Positive-mode metabolites in peripheral blood mononuclear cells of wild-type C57BL/6 mice

Peripheral blood mononuclear cells were isolated by density-gradient centrifugation from the blood of young adult female C57BL/6 mice and extracted in methanol, acetonitrile and water. The extracts were analysed by reversed-phase LC-MS in positive ion mode, which favours basic compounds such as amino acids, amines, choline derivatives and acylcarnitines. Acylcarnitines carry fatty acids into mitochondria for oxidation. These wild-type mice served as the background controls for sickle cell and beta-thalassemia models.

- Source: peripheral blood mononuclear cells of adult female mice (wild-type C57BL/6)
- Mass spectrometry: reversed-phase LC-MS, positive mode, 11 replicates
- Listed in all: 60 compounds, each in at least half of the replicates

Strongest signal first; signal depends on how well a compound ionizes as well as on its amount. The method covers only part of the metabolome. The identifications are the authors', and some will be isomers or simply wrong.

1. Choline
2. Nicotinamide
3. Serotonin
4. CAR 2:0
5. Creatine
6. Sphingosine
7. CAR 16:0
8. Carnitine
9. S1P
10. Alanine
11. Valine
12. Spermidine
13. CAR 14:0
14. Sphinganine 1-phosphate
15. Leucine
16. Proline
17. CAR 18:1
18. Glutathione
19. Phenylalanine
20. Glutamic acid
21. CAR 16:0;OH
22. CAR 3:0
23. AMP
24. Tryptophan
25. CAR 6:0
26. Epinephrine
27. Acetylcholine
28. CoA 18:2
29. CAR 16:1
30. Pantetheine
31. Arginine
32. CAR 14:1
33. Threonine
34. CAR 12:0
35. CAR 14:0;OH
36. Tyrosine
37. Lysine
38. Histidine; seen in 10 of 11
39. CAR 8:0;OH
40. CAR 20:4
41. CAR 15:0
42. Glutamine
43. Serine
44. Spermine; seen in 10 of 11
45. Indole
46. CAR 5:0
47. CAR 18:2;OH; seen in 9 of 11
48. CAR 4:0;OH; seen in 10 of 11
49. CAR 12:0;OH
50. Dimethylnonanoyl carnitine
51. CAR 14:1;O
52. Cytidine
53. CAR 10:0;OH
54. Pantothenic acid
55. CAR 4:0
56. CAR 10:0
57. CAR 6:1
58. Hydroxynonanoylcarnitine
59. CAR 7:0;diacid
60. Guanidoacetic acid; seen in 10 of 11

Choline, nicotinamide and acetylcarnitine are among the strongest signals, along with a broad series of short- to long-chain acylcarnitines. Serotonin and epinephrine are probably carried over from platelets and plasma in the mononuclear cell layer, not made by the cells themselves. Sphingosine 1-phosphate, a lipid mediator abundant in blood, is also prominent.